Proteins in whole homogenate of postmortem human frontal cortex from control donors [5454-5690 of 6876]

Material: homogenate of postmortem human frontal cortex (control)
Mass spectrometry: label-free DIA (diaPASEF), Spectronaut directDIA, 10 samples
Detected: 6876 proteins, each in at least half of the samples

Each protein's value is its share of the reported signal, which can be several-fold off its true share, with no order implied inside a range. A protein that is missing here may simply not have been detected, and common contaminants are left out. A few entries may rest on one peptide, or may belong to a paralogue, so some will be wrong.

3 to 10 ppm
Gene name	Name
AGPAT4	1-acyl-sn-glycerol-3-phosphate acyltransferase delta
ALKBH7	Alpha-ketoglutarate-dependent dioxygenase alkB homolog 7, mitochondrial
ALOX5	Polyunsaturated fatty acid 5-lipoxygenase
ANKH	Mineralization regulator ANKH
ANKRD54	Ankyrin repeat domain-containing protein 54
ANP32E	Acidic leucine-rich nuclear phosphoprotein 32 family member E
APBB2	Amyloid beta precursor protein binding family B member 2
APOC1	Apolipoprotein C-I
ARHGEF18	Rho guanine nucleotide exchange factor 18
ARHGEF6	Rho guanine nucleotide exchange factor 6
ARL6	ADP-ribosylation factor-like protein 6
ARMCX1	Armadillo repeat-containing X-linked protein 1
ASH2L	Set1/Ash2 histone methyltransferase complex subunit ASH2
ASNS	Asparagine synthetase [glutamine-hydrolyzing]
ATG16L1	Autophagy-related protein 16-1
ATG4C	Cysteine protease ATG4C
ATP13A2	Polyamine-transporting ATPase 13A2
ATP2C1	Calcium-transporting ATPase type 2C member 1
ATP8A2	Phospholipid-transporting ATPase IB
AVEN	Cell death regulator Aven
BAG1	BAG family molecular chaperone regulator 1
BAG4	BAG family molecular chaperone regulator 4
BAIAP3	BAI1-associated protein 3
BBS2	BBSome complex member BBS2
BBS7	BBSome complex member BBS7
BLOC1S6	Biogenesis of lysosome-related organelles complex 1 subunit 6
BTD	Biotinidase
C19orf25	UPF0449 protein C19orf25
C2orf69	Mitochondrial protein C2orf69
CAMK1	Calcium/calmodulin-dependent protein kinase type 1
CARTPT	Cocaine- and amphetamine-regulated transcript protein
CCSAP	Centriole, cilia and spindle-associated protein
CDC16	Cell division cycle protein 16 homolog
CDH20	Cadherin-20
CDK7	Cyclin-dependent kinase 7
CELF5	CUGBP Elav-like family member 5
CERT1	Ceramide transfer protein
CFAP298	Cilia- and flagella-associated protein 298
CHCHD1	Small ribosomal subunit protein mS37
CNOT11	CCR4-NOT transcription complex subunit 11
COG2	Conserved oligomeric Golgi complex subunit 2
COL1A1	Collagen alpha-1(I) chain
COLGALT1	Procollagen galactosyltransferase 1
COX16	Cytochrome c oxidase assembly protein COX16 homolog, mitochondrial
CPS1	Carbamoyl-phosphate synthase [ammonia], mitochondrial
CPSF4	Cleavage and polyadenylation specificity factor subunit 4
CYB5A	Cytochrome b5
CYP46A1	Cholesterol 24-hydroxylase
DAB1	Disabled homolog 1
DAGLB	Diacylglycerol lipase-beta
DCAF1	DDB1- and CUL4-associated factor 1
DCAKD	Dephospho-CoA kinase domain-containing protein
DDHD1	Phospholipase DDHD1
DIS3L	DIS3-like exonuclease 1
DNAJC21	DnaJ homolog subfamily C member 21
DNAL4	Dynein axonemal light chain 4
DPM3	Dolichol-phosphate mannosyltransferase subunit 3
DPYD	Dihydropyrimidine dehydrogenase [NADP(+)]
EFL1	Elongation factor-like GTPase 1
EIF2B5	Translation initiation factor eIF2B subunit epsilon
ENTPD2	Ectonucleoside triphosphate diphosphohydrolase 2
EXD2	Exonuclease 3'-5' domain-containing protein 2
EXOSC9	Exosome complex component RRP45
FBXW9	F-box/WD repeat-containing protein 9
FCHSD1	F-BAR and double SH3 domains protein 1
FHL2	Four and a half LIM domains protein 2
FOSB	Protein FosB
FTSJ1	tRNA (cytidine(32)/guanosine(34)-2'-O)-methyltransferase
GAB1	GRB2-associated-binding protein 1
GALNT16	Polypeptide N-acetylgalactosaminyltransferase 16
GALNT2	Polypeptide N-acetylgalactosaminyltransferase 2
GAS2L1	GAS2-like protein 1
GNPAT	Dihydroxyacetone phosphate acyltransferase
GPLD1	Phosphatidylinositol-glycan-specific phospholipase D
GRIN1	Glutamate receptor ionotropic, NMDA 1
H6PD	GDH/6PGL endoplasmic bifunctional protein
HS6ST2	Heparan-sulfate 6-O-sulfotransferase 2
IDUA	Alpha-L-iduronidase
INTS13	Integrator complex subunit 13
IQGAP2	Ras GTPase-activating-like protein IQGAP2
IRF3	Interferon regulatory factor 3
ITGA3	Integrin alpha-3
ITGA6	Integrin alpha-6
ITGAM	Integrin alpha-M
JAKMIP2	Janus kinase and microtubule-interacting protein 2
JAKMIP3	Janus kinase and microtubule-interacting protein 3
JMY	Junction-mediating and -regulatory protein
KHK	Ketohexokinase
KLHL3	Kelch-like protein 3
KSR1	Kinase suppressor of Ras 1
LBP	Lipopolysaccharide-binding protein
LGMN	Legumain
LPCAT2	Lysophosphatidylcholine acyltransferase 2
LPCAT4	Lysophospholipid acyltransferase LPCAT4
LPGAT1	Acyl-CoA:lysophosphatidylglycerol acyltransferase 1
LRIG1	Leucine-rich repeats and immunoglobulin-like domains protein 1
LZTS1	Leucine zipper putative tumor suppressor 1
MAPK11	Mitogen-activated protein kinase 11
MATN2	Matrilin-2
MAVS	Mitochondrial antiviral-signaling protein
MAZ	Myc-associated zinc finger protein
MBD3	Methyl-CpG-binding domain protein 3
MCMBP	Mini-chromosome maintenance complex-binding protein
MIB1	E3 ubiquitin-protein ligase MIB1
MICALL1	MICAL-like protein 1
MIF4GD	MIF4G domain-containing protein
MKLN1	Muskelin
MMP9	Matrix metalloproteinase-9
MMS19	MMS19 nucleotide excision repair protein homolog
MORF4L1	Mortality factor 4-like protein 1
MOSPD2	Motile sperm domain-containing protein 2
MPC1	Mitochondrial pyruvate carrier 1
MPZL1	Myelin protein zero-like protein 1
MRGPRF	Mas-related G-protein coupled receptor member F
MRPS33	Small ribosomal subunit protein mS33
MTR	Methionine synthase
MX1	Interferon-induced GTP-binding protein Mx1
MYBBP1A	Myb-binding protein 1A
NCBP2AS2	Protein NCBP2AS2
NCOR2	Nuclear receptor corepressor 2
NEB	Nebulin
NEK10	Serine/threonine-protein kinase Nek10
NEU3	Sialidase-3
NGRN	Neugrin
NPTX2	Neuronal pentraxin-2
NRP1	Neuropilin-1
NUP37	Nucleoporin Nup37
NXPH1	Neurexophilin-1
OLFML1	Olfactomedin-like protein 1
OPTN	Optineurin
P4HA1	Prolyl 4-hydroxylase subunit alpha-1
PAK5	Serine/threonine-protein kinase PAK 5
PARD3	Partitioning defective 3 homolog
PCDH17	Protocadherin-17
PCIF1	mRNA (2'-O-methyladenosine-N(6)-)-methyltransferase
PCOLCE	Procollagen C-endopeptidase enhancer 1
PDZD2	PDZ domain-containing protein 2
PEG10	Retrotransposon-derived protein PEG10
PGS1	CDP-diacylglycerol--glycerol-3-phosphate 3-phosphatidyltransferase, mitochondrial
PHLDB1	Pleckstrin homology-like domain family B member 1
PIK3IP1	Phosphoinositide-3-kinase-interacting protein 1
PLOD1	Procollagen-lysine,2-oxoglutarate 5-dioxygenase 1
PLS1	Plastin-1
PNMA8A	Paraneoplastic antigen-like protein 8A
PPEF1	Serine/threonine-protein phosphatase with EF-hands 1
PPFIBP1	Liprin-beta-1
PPP1R10	Serine/threonine-protein phosphatase 1 regulatory subunit 10
PPP1R18	Phostensin
PPP1R8	Nuclear inhibitor of protein phosphatase 1
PRR18	Proline-rich protein 18
PSMB10	Proteasome subunit beta type-10
PTPN1	Tyrosine-protein phosphatase non-receptor type 1
R3HDM1	R3H domain-containing protein 1
RABAC1	Prenylated Rab acceptor protein 1
RAD50	DNA repair protein RAD50
RANBP10	Ran-binding protein 10
RARRES2	Retinoic acid receptor responder protein 2
RASSF1	Ras association domain-containing protein 1
RBBP5	Retinoblastoma-binding protein 5
RGS17	Regulator of G-protein signaling 17
RIT2	GTP-binding protein Rit2
ROBO2	Roundabout homolog 2
RPL26L1	Ribosomal protein uL24-like
RPL39/RPL39P5	Large ribosomal subunit protein eL39
RPS6KA5	Ribosomal protein S6 kinase alpha-5
S100A14	Protein S100-A14
SAA2	Serum amyloid A-2 protein
SART1	U4/U6.U5 tri-snRNP-associated protein 1
SCN8A	Sodium channel protein type 8 subunit alpha
SCUBE2	Signal peptide, CUB and EGF-like domain-containing protein 2
SDC3	Syndecan-3
SEC24D	Protein transport protein Sec24D
SEMA3A	Semaphorin-3A
SERPINA6	Corticosteroid-binding globulin
SETMAR	Histone-lysine N-methyltransferase SETMAR
SH3BP5L	SH3 domain-binding protein 5-like
SLAIN2	SLAIN motif-containing protein 2
SLC12A9	Solute carrier family 12 member 9
SLC16A7	Monocarboxylate transporter 2
SLC20A2	Sodium-dependent phosphate transporter 2
SLC25A13	Electrogenic aspartate/glutamate antiporter SLC25A13, mitochondrial
SLC4A1AP	Kanadaptin
SMAD2	Mothers against decapentaplegic homolog 2
SMG1	Serine/threonine-protein kinase SMG1
SMYD3	Histone-lysine N-methyltransferase SMYD3
SON	Protein SON
SPECC1L	Cytospin-A
SRSF8	Serine/arginine-rich splicing factor 8
SSPN	Sarcospan
SSTR2	Somatostatin receptor type 2
ST6GAL1	Beta-galactoside alpha-2,6-sialyltransferase 1
STAT4	Signal transducer and activator of transcription 4
STK25	Serine/threonine-protein kinase 25
SUDS3	Sin3 histone deacetylase corepressor complex component SDS3
SYMPK	Symplekin
SYNJ2BP	Synaptojanin-2-binding protein
SZRD1	SUZ RNA-binding domain-containing
TAFA1	Chemokine-like protein TAFA-1
TATDN3	Deoxyribonuclease TATDN3
TBC1D10A	TBC1 domain family member 10A
TBC1D22B	TBC1 domain family member 22B
TBL2	Transducin beta-like protein 2
TCAF1	TRPM8 channel-associated factor 1
TDRKH	Tudor and KH domain-containing protein
TDRP	Testis development-related protein
TERF2IP	Telomeric repeat-binding factor 2-interacting protein 1
TFB1M	Dimethyladenosine transferase 1, mitochondrial
TIAM1	Rho guanine nucleotide exchange factor TIAM1
TM9SF3	Transmembrane 9 superfamily member 3
TMCC2	Transmembrane and coiled-coil domains protein 2
TMEM11	Transmembrane protein 11, mitochondrial
TMEM132B	Transmembrane protein 132B
TOR1A	Torsin-1A
TPBG	Trophoblast glycoprotein
TRAPPC2/TRAPPC2B	Trafficking protein particle complex subunit 2
TRMT61B	tRNA (adenine(58)-N(1))-methyltransferase, mitochondrial
TSPAN9	Tetraspanin-9
TSR1	Pre-rRNA-processing protein TSR1 homolog
TTC8	Tetratricopeptide repeat protein 8
TUBGCP2	Gamma-tubulin complex component 2
UBE2W	Ubiquitin-conjugating enzyme E2 W
UNC119B	Protein unc-119 homolog B
UPF3B	Regulator of nonsense transcripts 3B
USP35	Ubiquitin carboxyl-terminal hydrolase 35
VASH1	Tubulinyl-Tyr carboxypeptidase 1
VMA22	Vacuolar ATPase assembly protein VMA22
WDR41	WD repeat-containing protein 41
WDR70	WD repeat-containing protein 70
WDTC1	WD and tetratricopeptide repeats protein 1
WIPI1	WD repeat domain phosphoinositide-interacting protein 1
WWP1	NEDD4-like E3 ubiquitin-protein ligase WWP1
XRN1	5'-3' exoribonuclease 1
YPEL5	Protein yippee-like 5
ZMYND8	MYND-type zinc finger-containing chromatin reader ZMYND8
ZNF326	DBIRD complex subunit ZNF326
ZNF365	Protein ZNF365
ZNF512	Zinc finger protein 512